== TMEM161B (Transmembrane protein 161B), Homo sapiens ==

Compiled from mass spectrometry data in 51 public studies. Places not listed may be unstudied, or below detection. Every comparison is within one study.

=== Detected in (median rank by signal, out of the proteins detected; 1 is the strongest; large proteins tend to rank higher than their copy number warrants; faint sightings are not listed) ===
NCI-H929 cells  #2400 of 8500 (1 study)
OVCAR-3 cells  #2700 of 7300 (1 study)
JJN-3 cells  #3100 of 8400 (1 study)
jejunal mucosa  #3100 of 6400 (1 study)
PEO1 cells  #3100 of 6300 (1 study)
PC-3 cells  #3800 of 9000 (1 study)
jejunal enterocytes  #3100 of 6200 (1 study)
glioma stem cells  #3900 of 7000 (1 study)
LNCaP cells  #4200 of 7600 (2 studies, 3700 to 4600)
OV231 cells  #4100 of 7200 (1 study)
K562 cells  #3800 of 6200 (1 study)
melanoma  #4400 of 7400 (2 studies, 4300 to 4600)
cultured cancer cells  #4800 of 8300 (1 study)
cerebral organoids  #4600 of 7800 (1 study)
N/TERT-1 keratinocytes  #4400 of 6900 (1 study)
CD4+ T cells  #4700 of 7700 (1 study)
PSN1 cells  #5100 of 8900 (1 study)
HEK293 cells  #4800 of 7700 (5 studies, 1800 to 5500)
HepG2 cells  #4300 of 6200 (1 study)
SK-MEL-2 cells  #4600 of 6600 (1 study)
HT-1080 cells  #5300 of 8900 (1 study)
SNU-C5 cells (Homo sapiens with Escherichia coli)  #5500 of 9100 (1 study)
MDA-MB-231 cells  #5600 of 9300 (2 studies, 5500 to 5700)
SNU-C5 cells  #5200 of 8000 (1 study)
OV81.2 cells  #5000 of 7200 (1 study)
mammary xenograft tumor (Homo sapiens with Mus musculus)  #5400 of 8300 (1 study)
Flp-In T-REx 293 cells  #5400 of 8300 (1 study)
NCI-H660 cells  #6100 of 9500 (1 study)
SW1463 cells  #6000 of 8600 (1 study)
D283 Med cells  #6500 of 9600 (1 study)
SK-MEL-28 cells  #7000 of 11000 (1 study)
MDA-MB-468 cells  #7300 of 11000 (1 study)

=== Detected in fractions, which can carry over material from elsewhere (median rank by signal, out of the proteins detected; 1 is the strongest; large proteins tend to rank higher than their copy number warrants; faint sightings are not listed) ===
glioblastoma cells, mitochondria-associated membranes  #1400 of 7500 (1 study)

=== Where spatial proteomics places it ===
endoplasmic reticulum, including peroxisome (UniProt gives cell membrane)  HCC827 cells, NCI-H322 cells
endoplasmic reticulum lumen (UniProt gives cell membrane)  HEK293 cells
Golgi apparatus, including endosome and lysosome (UniProt gives cell membrane)  U251 cells
endoplasmic reticulum (UniProt gives cell membrane)  HEK293 cells

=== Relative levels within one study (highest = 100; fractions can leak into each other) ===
thyroid cancer cells 100, skin cancer cell lines 83, upper aerodigestive tract cancer cell lines 70, lung cancer cell lines 60, down to prostate cancer cell lines 38
BT-549 cells 100, SK-BR-3 cells 80, HCC1954 cells 75, HCC1937 cells 68, down to LCC2 cells 51
BT-20 cells 100, HCC38 cells 89, CAL-51 cells 68, SUM149PT cells 59, down to HCC1419 cells 49
HPB-ALL cells 100, BE-13 cells 95, CCRF-SB cells 91, COG-LL-356h cells 91, down to ALL-PO cells 34
fractions of HEK293T cells: REEP5-positive ER membrane vesicles 100, microsomes 10, whole 5
fractions of MDA-MB-231 cells: large extracellular vesicles 100, motile vesicles 78, blebbisomes 72, small extracellular vesicles 27

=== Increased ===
Inflachromene (5 days) vs untreated — proliferative early-passage human IMR90 lung fibroblasts — 1.7× (n=3)
Ngn2-induced neurons (18 days) vs hiPSCs — human hiPSC-derived Ngn2-induced neurons vs human hiPSCs — 4.2× (n=2)
apical-out suspension culture vs Matrigel culture, both in differentiation medium for 6 days — human jejunal enteroids derived from adult stem cells — 2.4× (n=4)
imatinib-resistant ImR vs parental K562, both drug-free — human K562 chronic myeloid leukemia cells and their imatinib-resistant derivative ImR — 1.5× (n=4)
10 nM R1881 vs ethanol vehicle — human LNCaP cells grown in charcoal-stripped serum medium — 1.5× (n=3)
JPH203 vs untreated — human MIA PaCa-2 pancreatic cancer cells — 1.4× (n=3)
5 uM brequinar (7 days) vs DMSO — human PaTu-8902 pancreatic cancer cells — 1.3× (n=3)
day 18 vs day 0 of neuronal induction, 3D culture — human ReNcell neural stem cells differentiated into neurons — 1.3× (n=2)
10 µM TCBPS vs DMSO (8 days) — in vitro differentiated human SGBS adipocytes — 2.1× (n=4)
differentiation for 10 days vs undifferentiated, wild type — human SH-SY5Y neuroblastoma cells — 1.9× (n=3)
SW620 vs SW480 cells — human SW620 colorectal adenocarcinoma cells vs human SW480 colorectal adenocarcinoma cells — 1.4× (n=3)
TBXT-inhibiting DARPin D4 vs control DARPin E3_5, both with non-targeting sgRNA — human UM-Chor1 chordoma cells expressing Cas9 — 2.9× (n=3)
TBXT-inhibiting DARPin D4 vs control DARPin E3_5, both with IGFBP3 knockout — human UM-Chor1 chordoma cells expressing Cas9 — 1.7× (n=3)

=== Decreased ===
chronic heat stress 39 °C for 1 day vs 37 °C, Hsp90α knockout — human HEK293T cells — 1.6× (n=3)
chronic heat stress 39 °C for 4 days vs 37 °C, Hsp90α knockout — human HEK293T cells — 1.9× (n=3)
serum starvation (0.01% FBS, 1 day) vs complete medium — proliferative early-passage human IMR90 lung fibroblasts — 1.6× (n=3)
compound T (48 h) vs DMSO — human PC3 cells — quantified only in PC3 DMSO (n=3)
JNJ-64619178 plus indisulam (96 h) vs DMSO — human PSN1 pancreatic cancer cells — 3.1× (n=8)

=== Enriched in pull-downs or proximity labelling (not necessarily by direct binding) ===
E273T envelope pull-down vs control pull-down — anti-FLAG pull-downs from human HaCaT keratinocytes expressing FLAG-tagged dengue virus envelope protein — quantified only in HaCaT E273T (n=3)
SLC6A8 wild-type pull-down vs GFP alone — Strep-Tactin pull-downs from human HEK293 Jump-In cells expressing Strep-HA tagged bait — quantified only in SLC6A8 WT (n=2)
FAM134B BiCAP pull-down vs control vector pull-down — anti-GFP BiCAP pull-downs from human HEK293T cells co-expressing V1 and V2 constructs — quantified only in FAM134B (n=3)
FAM134B BiCAP pull-down vs control vector pull-down, both with Torin 1 — anti-GFP BiCAP pull-downs from human HEK293T cells co-expressing V1 and V2 constructs — quantified only in FAM134B Torin (n=3)
TurboID-TMEM120A vs TurboID-NES — streptavidin pull-downs from ER membrane fractions of human HEK293T cells treated with oleic acid — 14× (n=3)

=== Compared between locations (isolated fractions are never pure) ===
MoVes vs small EVs — extracellular vesicles from human MDA-MB-231 breast cancer cells — 2.9× higher (n=3)